Title: Tecr very-long-chain enoyl-CoA reductase in Drosophila melanogaster

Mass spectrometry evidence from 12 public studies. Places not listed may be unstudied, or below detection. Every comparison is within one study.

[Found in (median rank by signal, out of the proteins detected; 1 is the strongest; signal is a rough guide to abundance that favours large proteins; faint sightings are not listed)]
* S2R+ cells  rank 630 of 4200 (1 study)
* testis  rank 860 of 5700 (1 study)
* embryo  rank 600 of 1600 (1 study)
* head  rank 1200 of 4600 (2 studies, 980 to 1500)
* midgut  rank 920 of 1900 (2 studies, 690 to 1200)

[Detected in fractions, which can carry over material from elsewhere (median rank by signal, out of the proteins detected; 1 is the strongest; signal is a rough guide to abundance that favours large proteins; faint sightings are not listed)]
* S2 cells, lipid droplets  rank 160 of 4100 (1 study)
* embryo, nucleus  rank 220 of 3600 (1 study)
* Kc167 cells, nucleus  rank 250 of 3600 (1 study)
* embryo, nuclear matrix  rank 280 of 1300 (1 study)

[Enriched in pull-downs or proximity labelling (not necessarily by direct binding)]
* Golgi Mgat2-TurboID vs cytosolic V5-TurboID labeling — NeutrAvidin pull-downs of biotinylated proteins from fat body of Drosophila melanogaster larvae 0 h after wing imaginal disc ablation — 2.5× (n=3)